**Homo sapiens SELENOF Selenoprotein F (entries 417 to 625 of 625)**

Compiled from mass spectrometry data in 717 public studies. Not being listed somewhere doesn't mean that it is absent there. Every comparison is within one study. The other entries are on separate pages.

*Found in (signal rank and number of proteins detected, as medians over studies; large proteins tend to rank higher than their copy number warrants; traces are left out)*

* NCI-H1568 cells; no. 4100 of 7200 (1 study)
* PC-3 cells; no. 4200 of 7500 (4 studies, 3800 to 5000)
* EGI-1 cells; no. 3700 of 5800 (1 study)
* VL-17A cells; no. 3800 of 6100 (1 study)
* SU.86.86 cells; no. 4300 of 7900 (1 study)
* PL-21 cells; no. 3700 of 5700 (1 study)
* UT-7 cells; no. 3700 of 5900 (1 study)
* OVCAR-3 cells; no. 4600 of 8700 (2 studies, 4000 to 5100)
* left atrium; no. 3600 of 5300 (1 study)
* KG-1 cells; no. 3800 of 6000 (1 study)
* kidney tubulointerstitium; no. 4100 of 6800 (1 study)
* HFF-1 cells; no. 4200 of 7200 (2 studies, 3200 to 5200)
* CA1 region of hippocampus; no. 3600 of 5300 (1 study)
* tumor pericytes; no. 3700 of 5600 (1 study)
* cultured cancer cells; no. 4600 of 8300 (1 study)
* ovarian clear cell carcinoma cells; no. 3900 of 6100 (1 study)
* 22Rv1 cells; no. 3900 of 6200 (2 studies, 2800 to 5100)
* induced neurons; no. 4400 of 7600 (3 studies, 3300 to 5200)
* OCI-AML5 cells; no. 3900 of 5900 (1 study)
* hippocampus; no. 3700 of 5300 (1 study)
* MOLM-13 cells; no. 4400 of 7600 (2 studies, 3800 to 4900)
* LNCaP cells; no. 4400 of 7700 (2 studies, 3400 to 5500)
* pleura; no. 3800 of 5500 (1 study)
* JHOC-5 cells; no. 4200 of 6900 (2 studies, 3400 to 5000)
* K029A cells; no. 4200 of 6600 (1 study)
* dermal microvascular endothelial cells; no. 4200 of 6500 (1 study)
* EOL-1 cells; no. 4000 of 5900 (1 study)
* iPSC-derived neuronal cells; no. 4600 of 7600 (1 study)
* neural stem cells; no. 4800 of 8400 (2 studies, 4300 to 5200)
* DLD-1 cells; no. 4300 of 6700 (2 studies, 2200 to 6300)
* iPSC-derived cardiac cells; no. 4400 of 6800 (1 study)
* trophectoderm-like cells; no. 4900 of 8600 (1 study)
* BT-474 cells; no. 4800 of 8000 (2 studies, 4000 to 5500)
* iPSC-derived dopaminergic neurons; no. 5100 of 8800 (1 study)
* GP2d cells; no. 4300 of 6200 (1 study)
* Ishikawa cells; no. 4500 of 6800 (1 study)
* Merkel cell carcinoma xenograft tumor (Homo sapiens with Mus musculus); no. 5700 of 11000 (1 study)
* mammary xenograft tumor (Homo sapiens with Mus musculus); no. 4900 of 8100 (1 study)
* prostate cancer organoids; no. 4600 of 7100 (1 study)
* LM2 cells; no. 4800 of 7400 (1 study)
* MDA-MB-468 cells; no. 5900 of 11000 (1 study)
* TT cells; no. 5100 of 8100 (1 study)
* urothelial cells; no. 5000 of 7500 (1 study)
* urothelial cells (Homo sapiens with BK polyomavirus); no. 5000 of 7500 (1 study)
* NCI-H1975 cells; no. 5200 of 7900 (1 study)
* renal proximal tubular epithelial cells (Homo sapiens with BK polyomavirus); no. 5100 of 7500 (1 study)
* renal proximal tubular epithelial cells; no. 5100 of 7500 (1 study)
* T-ALL cells; no. 5200 of 7500 (1 study)
* KYSE-270 cells; no. 5500 of 8300 (1 study)
* COR-L24 cells; no. 5600 of 8500 (1 study)
* SK-MEL-28 cells; no. 6900 of 11000 (1 study)
* 1321N1 cells; no. 7300 of 11000 (1 study)

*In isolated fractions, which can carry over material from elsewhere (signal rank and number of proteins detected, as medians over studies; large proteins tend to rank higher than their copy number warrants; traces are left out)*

* neuroblastoma xenograft, plasma membrane; no. 340 of 4300 (1 study)
* HEK293F cells, microsomes; no. 590 of 3500 (1 study)
* THP-1 macrophages, lipid droplets; no. 420 of 1600 (1 study)
* IMR-5 cells, plasma membrane; no. 790 of 4500 (1 study)
* NGP cells, plasma membrane; no. 890 of 5500 (1 study)
* NB-EBC1 cells, plasma membrane; no. 920 of 5000 (1 study)
* NCCIT cells, membranes; no. 900 of 3400 (1 study)
* IMR-90 cells, soluble fraction; no. 1300 of 7100 (1 study)
* engineered vascular tissue, ECM-enriched extract (guanidine); no. 1400 of 7800 (1 study)
* NLF cells, plasma membrane; no. 1100 of 4300 (1 study)
* SH-SY5Y cells, plasma membrane; no. 1100 of 4600 (1 study)
* SK-N-BE(2)-C cells, plasma membrane; no. 1200 of 4900 (1 study)
* U2OS cells, mitochondria-enriched membranes; no. 1100 of 3900 (1 study)
* SK-N-AS cells, plasma membrane; no. 1200 of 4400 (1 study)
* HEK293F cells, cytoplasm; no. 1500 of 5700 (1 study)
* engineered vascular tissue, soluble extract; no. 2100 of 8100 (1 study)

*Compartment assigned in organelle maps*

* endoplasmic reticulum; MRC-5 cells, fibroblasts, U2OS cells, HEK293 cells, iNeurons, A549 cells
* nucleus (UniProt gives endoplasmic reticulum); NCI-H1568 cells, NCI-H2009 cells, NCI-H727 cells

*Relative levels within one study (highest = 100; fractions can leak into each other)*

* hCMEC/D3 cells crude membranes 100, hCMEC/D3 cells plasma membrane 70, HBMEC/ciB cells crude membranes 52, HBMEC/ciB cells plasma membrane 50
* HCC1937 cells 100, MDA-MB-468 cells 73, HCC1599 cells 65, SUM185PE cells 61, down to MDA-MB-231 cells 37
* induced pluripotent stem cells 100, HT-29 cells 87, RKO cells 19
* MM1 cells 100, SET-2 cells 84, Mono-Mac-6 cells 79, ME-1 cells 79, down to RS4;11 cells 23
* RPMI-7951 cells 100, SH-4 cells 58, SK-MEL-1 cells 57, SK-MEL-3 cells 54, down to G-361 cells 38
* COG-LL-394h cells 100, COG-LL-355h cells 92, TALL-104 cells 85, MHH-CALL-4 cells 80, down to RCH-ACV cells 24
* SK-N-AS cells 100, Jurkat cells 55, CAL-33 cells 54, HEK293T cells 49
* SNU-387 cells 100, SNU-182 cells 52, Hep3B cells 42, Huh7 cells 29, down to HLF cells 5
* LPS141 cells 100, SK-MEL-147 cells 100, A431 cells 97, K562 cells 59, down to MCF7 cells 15
* HPAC cells 100, AsPC-1 cells 46, SW1990 cells 40, PANC-1 cells 32, down to Panc 10.05 cells 2
* KURAMOCHI cells 100, OVSAHO cells 75, A2780 cells 62, ES-2 cells 56, down to SK-OV-3 cells 28
* NOMO-1 cells 100, MOLM-16 cells 75, K562 cells 37
* fractions of MDA-MB-231 cells: motile vesicles 100, large extracellular vesicles 57, blebbisomes 37, small extracellular vesicles 7

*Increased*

* 6 Gy irradiation (48 h) vs untreated, in PBRM1 knockout cells — human 1BR3-hTERT immortalized fibroblasts — 1.4-fold (n=2)
* vemurafenib (24 h) vs untreated — human A375 melanoma cells — 1.7-fold (n=3)
* PR8 wild-type influenza A virus infection vs mock — human A549 cells — 1.8-fold (n=6)
* PR8 virus with NS1 F103/M106 infection vs mock — human A549 cells — 1.6-fold (n=6)
* doxycycline-induced EWSR1-FLI1 knockdown vs untreated — human A673 Ewing sarcoma cells with doxycycline-inducible EWSR1-FLI1 shRNA — 4.8-fold (n=3)
* 50 µM morphine (24 h) vs untreated — extracellular vesicles released by primary human brain microvascular endothelial cells grown in culture — 3.2-fold (n=3)
* 100 µM morphine (24 h) vs untreated — extracellular vesicles released by primary human brain microvascular endothelial cells grown in culture — 3.3-fold (n=3)
* Plasmax vs DMEM culture medium — human CRL-1620 brain cancer cells — quantified only in Plasmax (n=3)
* Torin plus ATR inhibitor vs Torin alone — cultured human cells (FamC set) — 1.3-fold (n=4)
* 60 days of differentiation vs undifferentiated stem cells — human neocortex-derived neuroepithelial stem cell cultures — 1.5-fold (n=3)
* MRPS27 knockout vs wild type — human HEK293 cells — 2-fold (n=4)
* MRPS31 knockout vs wild type — human HEK293 cells — 1.7-fold (n=4)
* ATP5F1B knockout vs wild type — human HEK293 cells — 1.8-fold (n=3)
* SDHA knockout vs control — human HEK293 cells — 1.6-fold (n=3)
* chronic heat stress 39 °C for 1 day vs 37 °C, Hsp90α knockout — human HEK293T cells — 1.7-fold (n=3)
* chronic heat stress 39 °C for 1 day vs 37 °C, Hsp90β knockout — human HEK293T cells — 1.6-fold (n=3)
* FOXRED1 knockout vs wild type — human HEK293T cells — 1.6-fold (n=3)
* NDUFA8 knockout vs wild type — human HEK293T cells — 2.5-fold (n=3)
* NDUFAF1 knockout vs wild type — human HEK293T cells — 1.9-fold (n=3)
* NDUFAF4 knockout vs wild type — human HEK293T cells — 2.3-fold (n=3); this study has 5 more such comparisons
* PHD2 and GSTP1 double knockout vs control — human HT29 colorectal cancer cells — 2-fold (n=3)
* ionizing radiation-induced senescence vs proliferating cells — human hTERT RPE-1 retinal pigment epithelial cells — 1.5-fold (n=4)
* MERS-CoV infection (24 h) vs mock — human Huh7 hepatoma cells — 1.8-fold (n=3)
* replicative senescent vs proliferative — NP-40-insoluble fraction of human IMR90 lung fibroblasts — 2.1-fold (n=4)
* replicative senescent vs proliferative, both ATP-supplemented — NP-40-insoluble fraction of human IMR90 lung fibroblasts — 1.5-fold (n=4)
* Inflachromene (5 days) vs untreated — proliferative early-passage human IMR90 lung fibroblasts — 2.4-fold (n=3)
* ATG12 knockout vs wild type — human H9 embryonic stem cell-derived induced neurons at day 20 of differentiation — 1.4-fold (n=4)
* day 14 of neuronal induction vs undifferentiated iPSCs — human iPSC-derived cells carrying doxycycline-inducible NGN2, cultured feeder-free — 1.6-fold (n=3)
* lesional vs non-lesional skin of psoriasis patients — laser-microdissected inner epidermis (excluding stratum corneum) of human skin biopsies — 1.6-fold (n=8)
* lesional psoriasis skin vs healthy control skin — laser-microdissected inner epidermis (excluding stratum corneum) of human skin biopsies — 1.6-fold (n=8)
* day 5 vs day 0 of doxycycline-induced NGN3 differentiation — human NGN3-inducible iPSC-derived neurons (NGN3m line) differentiated in culture — 1.8-fold (n=3)
* day 5 vs day 3 of doxycycline-induced NGN3 differentiation — human NGN3-inducible iPSC-derived neurons (NGN3m line) differentiated in culture — 2.3-fold (n=3)
* day 4 of differentiation vs day 0 iPSCs — human Ff-I01 iPSCs differentiated into hepatocyte-like cells in 2D culture — 1.7-fold (n=2)
* day 7 of differentiation vs day 0 iPSCs — human Ff-I01 iPSCs differentiated into hepatocyte-like cells in 2D culture — 2-fold (n=3)
* day 9 of differentiation vs day 0 iPSCs — human Ff-I01 iPSCs differentiated into hepatocyte-like cells in 2D culture — 1.7-fold (n=3)
* day 11 of differentiation vs day 0 iPSCs — human Ff-I01 iPSCs differentiated into hepatocyte-like cells in 2D culture — 2.1-fold (n=3); this study has 3 more such comparisons
* apical-out suspension culture vs Matrigel culture, both in differentiation medium for 6 days — human jejunal enteroids derived from adult stem cells — 1.5-fold (n=4)
* compound T (48 h) vs DMSO — human LNCaP cells — 2.6-fold (n=3)
* day 15 of differentiation vs day 0, wild type — human LUHMES cells differentiated towards neurons in culture — 2.2-fold (n=3)
* lung adenocarcinoma vs matched adjacent normal lung — surgically resected lung tissue from lung adenocarcinoma patients — 2.3-fold (n=22)
* 100 nM crenolanib vs DMSO control — human MOLM-14 acute myeloid leukemia cells — 1.4-fold (n=3)
* crenolanib plus HPI-1 combination vs DMSO control — human MOLM-14 acute myeloid leukemia cells — 1.3-fold (n=3)
* day 59 duct-like organoids vs day 13 pancreatic progenitors — pancreatic cells differentiated in vitro from human embryonic stem cell line HUES8 — 1.4-fold (n=3)
* crenolanib vs PDGFB — conditioned medium of human pancreatic stellate cells — 1.7-fold (n=3)
* palbociclib 6 days vs 2 days — human RPE1 cells arrested in G1 with palbociclib — 1.8-fold (n=3)
* 10 µM TBBPS vs DMSO (8 days) — in vitro differentiated human SGBS adipocytes — 2-fold (n=4)
* retinoic acid (7 days) vs vehicle — human SH-SY5Y neuroblastoma cells — quantified only in RA 7 d (n=3)
* differentiated vs undifferentiated, wild type — human SH-SY5Y neuroblastoma cells — 3.2-fold (n=3)
* 2 days after wounding vs 1 day after wounding — full-thickness skin biopsies from leg wounds of healthy older adults — 1.3-fold (n=14)
* 7 days after wounding vs 1 day after wounding — full-thickness skin biopsies from leg wounds of healthy older adults — 1.4-fold (n=14)
* FB23-2 (8 µM, 24 h) vs DMSO — patient-derived SU-DIPGXIII diffuse midline glioma cells — 3.6-fold (n=3)
* SW620 vs SW480 cells — human SW620 colorectal adenocarcinoma cells vs human SW480 colorectal adenocarcinoma cells — 1.7-fold (n=3)
* 20 nm ammonium gold nanoparticles (15 µg/mL, 24 h) vs untreated — undifferentiated human THP-1 monocytic cells — 1.6-fold (n=3)
* Semliki Forest virus infection vs mock — human THP-1 cells — 2-fold (n=4)
* MVA infection (12 h) vs mock-infected (12 h) — PMA-differentiated human THP-1 macrophages — 1.4-fold (n=2)
* MVA infection with cytosine arabinoside (12 h) vs mock-infected (12 h) — PMA-differentiated human THP-1 macrophages — 1.4-fold (n=2)
* PMA-differentiated M0 macrophages vs undifferentiated THP-1 monocytes — PMA-differentiated human THP-1 macrophages vs human THP-1 cells — 2.2-fold (n=3)
* TBXT-inhibiting DARPin D4 vs control DARPin E3_5, both with IGFBP3 knockout — human UM-Chor1 chordoma cells expressing Cas9 — 1.6-fold (n=3)
* TA shRNA knockdown vs no knockdown, both with doxycycline for 9 days — human WaGa Merkel cell carcinoma cells — 1.5-fold (n=3)

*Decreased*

* 22Rv1 prostate cancer cells vs benign RWPE-1 cells, both in MEM — human 22Rv1 prostate cancer cells vs human RWPE-1 benign prostate epithelial cells — quantified only in RWPE-1 MEM (n=3)
* EBV infection (2 days) vs uninfected — primary B cells isolated from human peripheral blood and cultured — 1.5-fold (n=3)
* EBV infection (4 days) vs uninfected — primary B cells isolated from human peripheral blood and cultured — 1.5-fold (n=3)
* EBV infection (7 days) vs uninfected — primary B cells isolated from human peripheral blood and cultured — 1.5-fold (n=3)
* BT-549 triple-negative breast cancer cells vs non-tumorigenic MCF-10A cells — human BT-549 breast cancer cells vs human MCF-10A breast epithelial cells — 2.5-fold (n=9)
* ancestral SARS-CoV-2 (7 days) vs UV-inactivated ancestral virus — human Calu-3 lung adenocarcinoma cells — 1.6-fold (n=3)
* BRG1 knockout after 8 months vs early time point — human HCT116 colorectal cancer cells — 1.5-fold (n=2)
* cysteine-free vs cysteine-containing medium, LRRC58 siRNA — human HEK293T cells — 1.5-fold (n=3)
* HNF4A DNA-binding domain deletion vs wild type, at day 16 — immature hepatocytes (day 16 of differentiation) derived from human embryonic stem cells — 2-fold (n=4)
* PRMT6 knockout vs wild type — human HepG2 cells — 1.6-fold (n=3)
* serum starvation (0.01% FBS, 1 day) vs complete medium — proliferative early-passage human IMR90 lung fibroblasts — 2.1-fold (n=3)
* day 1 vs day 0 of neuronal differentiation — H9 human embryonic stem cells differentiating into induced neurons by NGN2 induction — 1.5-fold (n=2)
* day 2 vs day 0 of neuronal differentiation — H9 human embryonic stem cells differentiating into induced neurons by NGN2 induction — 1.6-fold (n=2)
* day 4 vs day 0 of neuronal differentiation — H9 human embryonic stem cells differentiating into induced neurons by NGN2 induction — 1.9-fold (n=2)
* day 6 vs day 0 of neuronal differentiation — H9 human embryonic stem cells differentiating into induced neurons by NGN2 induction — 1.8-fold (n=2)
* day 12 vs day 0 of neuronal differentiation — H9 human embryonic stem cells differentiating into induced neurons by NGN2 induction — 1.4-fold (n=2)
* passage 0 vs day 17 of differentiation — human induced pluripotent stem cells differentiated into keratinocytes in culture — 1.8-fold (n=5)
* day 28 of neuronal differentiation vs undifferentiated iPSCs — human KOLF2.1J iPSCs differentiated into neurons in culture — 1.7-fold (n=5)
* day 1 vs day 0 of doxycycline-induced NGN3 differentiation — human NGN3-inducible iPSC-derived neurons (NGN3m line) differentiated in culture — 1.7-fold (n=3)
* CDS2 knockout vs control sgRNA — human K562 leukemia cells — 1.6-fold (n=4)
* differentiation day 4 (96 h) vs proliferating myoblasts (day -1) — immortalized human KM155C25 skeletal muscle satellite cells — 1.4-fold (n=3)
* hepatocellular carcinoma tumor vs adjacent non-tumor tissue — liver tissue from patients with hepatocellular carcinoma — 1.9-fold (n=124)
* LNCaP prostate cancer cells vs benign RWPE-1 cells, both in MEM — human LNCaP prostate cancer cells vs human RWPE-1 benign prostate epithelial cells — 1.6-fold (n=3)
* long-term estrogen-deprived (LTED) vs parental, both serum-starved and unstimulated — human MCF7 breast cancer cells — 1.6-fold (n=3)
* tamoxifen-resistant (TAMR) vs parental, both serum-starved and unstimulated — human MCF7 breast cancer cells — 1.6-fold (n=3)
* long-term estrogen-deprived (LTED) cells in their own estrogen-free medium vs parental cells in normal medium — human MCF7 breast cancer cells — 1.5-fold (n=3)
* MDA-MB-231 triple-negative breast cancer cells vs non-tumorigenic MCF-10A cells — human MDA-MB-231 breast cancer cells vs human MCF-10A breast epithelial cells — 12-fold (n=9)
* baicalein vs control, both stimulated with TGF-β1 — human MRC-5 lung fibroblast cells — 1.8-fold (n=3)
* day 10 vs day 1 of differentiation, with IGF1 — primary human myotubes differentiated in culture from skeletal muscle myoblasts in serum-free medium — 2.4-fold (n=4)
* acinar cell carcinoma vs normal — formalin-fixed paraffin-embedded pancreas tissue from people — 1.5-fold (n=9)
* PC3 prostate cancer cells vs benign RWPE-1 cells, both in MEM — human PC3 prostate cancer cells vs human RWPE-1 benign prostate epithelial cells — 2.4-fold (n=3)
* enlarged cells vs contact-inhibited cells, both in palbociclib for 6 days — human RPE1 cells arrested in G1 with palbociclib — 1.5-fold (n=3)
* differentiation for 10 days vs undifferentiated, wild type — human SH-SY5Y neuroblastoma cells — 2.3-fold (n=3)
* 500 nM decitabine vs untreated — human SKOV3-IP1 ovarian cancer cells — 2.1-fold (n=3)
* CPSF6 knockdown vs non-silencing control, both at 37 °C — human U-2 OS osteosarcoma cells — 1.6-fold (n=4)
* CPSF6 knockdown vs non-silencing control, both at 39 °C — human U-2 OS osteosarcoma cells — 1.5-fold (n=4)
* reconditioning with whole blood vs decellularized — tissue-engineered human veins — 1.6-fold (n=15)

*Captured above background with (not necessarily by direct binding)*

* FLAG-SPSB1 pull-down vs empty vector pull-down — anti-FLAG pull-downs from human 293FT cells — quantified only in SPSB1 bait (n=4)
* HA-SARS-CoV ORF8 pull-down vs control pull-down — anti-HA pull-downs from human A549 cells expressing HA-tagged viral proteins — 26-fold (n=4)
* IL-12alpha co-IP vs empty vector, both UV-irradiated — co-immunoprecipitates from transfected human cells — 9.2-fold (n=3)
* wild-type iRhom2-3xHA pull-down vs GFP control — anti-HA immunoprecipitates from human HEK293 cells stably expressing GFP or HA-tagged mouse iRhom2 — quantified only in wild-type iRhom2 (n=3)
* Halo-SAP25 1-200 pull-down vs Halo alone — Halo-tag affinity purifications from transiently transfected human 293T cells — quantified only in SAP25 1-200 (n=2)
* GPER1-APEX2 proximity labelling vs APEX2-NES control — streptavidin pull-downs of biotinylated proteins from human HEK293T cells transiently expressing APEX2 fusion proteins — 11-fold (n=3)
* GPER1-APEX2 with estradiol vs APEX2-NES control — streptavidin pull-downs of biotinylated proteins from human HEK293T cells transiently expressing APEX2 fusion proteins — 8.7-fold (n=3)
* PLD3-FLAG pull-down vs untagged PLD3 control — anti-FLAG pull-downs from human HEK293T cells co-expressing PLD3 and FICD — quantified only in PLD3-FLAG bait (n=3)
* EMC1-myc (Bpa variants) pull-down vs empty vector control — anti-myc pull-downs from human HEK293T cells — 3.5-fold (n=4)
* LOX-BioID pull-down vs control pull-down — streptavidin pull-downs from human MDA-MB-468 cells — quantified only in LOX BioID (n=3)

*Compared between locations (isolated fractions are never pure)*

* density fraction 4 (endo-lysosomal-enriched EVs) vs fraction 1 (plasma membrane-enriched EVs) — extracellular vesicles isolated by density gradient from postmortem brain tissue of individuals with Alzheimer's disease — 1.8-fold higher (n=8)
* isolated cerebral vessels vs bulk cortical tissue — cortical brain tissue of healthy adult humans — 3.3-fold higher (n=4)
* extracellular vesicles vs input CSF — Homo sapiens cerebrospinal fluid — 2.7-fold higher (n=2, technical repeats)
* fibroblasts vs embryonic stem cells — Homo sapiens — 1.6-fold higher (n=3)
* fibroblasts vs iPSCs — Homo sapiens — 1.5-fold higher (n=3)
* foreskin fibroblasts vs HS980 embryonic stem cells — Homo sapiens — 1.5-fold higher (n=3)
* nuclear vs cytoplasmic fraction, mock-infected — Homo sapiens foreskin fibroblasts — 2.2-fold lower (n=3)
* plasma membrane vs crude membrane in hCMEC/D3 cells — Homo sapiens hCMEC/D3 cells — 1.5-fold lower (n=3)
* HCT116 vs HCT15 cells, both with BSA vehicle — Homo sapiens — 1.6-fold higher (n=6)
* nuclear fraction vs cytoplasmic fraction — Homo sapiens HEK293F cells — 4.9-fold lower (n=4)
* HLE cells vs PH5CH hepatocytes — Homo sapiens — 3.6-fold lower (n=3)
* hiPS cells vs HEK293 cells, both carrying inducible KRAB-dCas9 — Homo sapiens — 2.9-fold higher (n=3)
* KURAMOCHI vs NIHOVCAR3 cells — Homo sapiens — 1.9-fold higher (n=6)
* KURAMOCHI vs CAOV3 cells — Homo sapiens — 2.7-fold higher (n=6)
* MoVes vs small EVs — extracellular vesicles from human MDA-MB-231 breast cancer cells — 14-fold higher (n=3)
* nucleus vs cytosol — human neural stem cells — 1.5-fold lower (n=4)
* hSYN1::dTomato+ neurons vs SOX2::EGFP+ progenitors at day 40 — Homo sapiens — 1.5-fold lower (n=3)
* RKO cells vs iPSCs — Homo sapiens — 5.3-fold lower (n=3)
* fibroblast-like synoviocytes vs mesenchymal stromal cells — Homo sapiens — 2-fold lower (n=5)